Acyl-CoA-binding domain-containing protein 7 (Acbd7), Mus musculus [Q9D258]

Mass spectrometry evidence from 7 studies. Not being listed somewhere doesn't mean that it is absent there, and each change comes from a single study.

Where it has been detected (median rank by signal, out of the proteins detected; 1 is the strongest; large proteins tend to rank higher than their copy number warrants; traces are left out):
  sperm — rank 910 of 4200 (3 studies, 720 to 1600)
  olfactory bulb — rank 1700 of 3600 (1 study)
  morula — rank 1800 of 3300 (1 study)
  brain — rank 4300 of 8000 (2 studies)